== 9-KODE ==

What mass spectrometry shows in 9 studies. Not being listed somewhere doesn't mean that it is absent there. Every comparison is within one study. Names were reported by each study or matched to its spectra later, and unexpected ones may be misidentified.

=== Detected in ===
  blood plasma (Homo sapiens)	4 studies
  corpus luteum (Bos taurus)	1 study
  umbilical cord blood plasma (Homo sapiens)	1 study
  bronchoalveolar lavage fluid (Macaca mulatta)	1 study
  blood plasma (Macaca mulatta)	1 study
  left lung (Macaca mulatta)	1 study
  right lung (Macaca mulatta)	1 study
  trachea (Macaca mulatta)	1 study
  adipose tissue (Mus musculus)	1 study
  blood plasma (Ovis aries)	1 study
  adipose tissue (Ovis aries)	1 study